Felis catus HSPA9, Stress-70 protein, mitochondrial

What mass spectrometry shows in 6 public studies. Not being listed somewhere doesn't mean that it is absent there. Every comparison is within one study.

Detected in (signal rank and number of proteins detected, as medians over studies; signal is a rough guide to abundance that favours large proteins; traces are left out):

* renal cortex [rank 27 of 2600 (1 study)]
* renal medulla [rank 58 of 2400 (1 study)]
* oocytes [rank 120 of 3200 (1 study)]
* brain [rank 110 of 1300 (1 study)]
* heart [rank 88 of 530 (1 study)]
* blood serum [rank 710 of 1600 (1 study)]
* skeletal muscle [rank 890 of 2100 (1 study)]